Title: PLEOSDRAFT_1056728, L-lactate dehydrogenase (Cytochrome) in Pleurotus ostreatus

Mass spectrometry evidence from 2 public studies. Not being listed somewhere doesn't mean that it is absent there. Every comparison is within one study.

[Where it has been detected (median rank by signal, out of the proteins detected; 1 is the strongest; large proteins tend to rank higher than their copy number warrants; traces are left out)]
cultured cells  rank 1600 of 3500 (2 studies, 1500 to 1700)

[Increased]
Pleurotus ostreatus mycelium grown in submerged culture | xylose only vs glucose only as carbon source | 15x (n=2)
Pleurotus ostreatus mycelium grown in submerged culture | 70% glucose/30% xylose vs glucose only as carbon source | 2x (n=2)
Pleurotus ostreatus mycelium grown in submerged culture | 30% glucose/70% xylose vs glucose only as carbon source | 4.2x (n=2)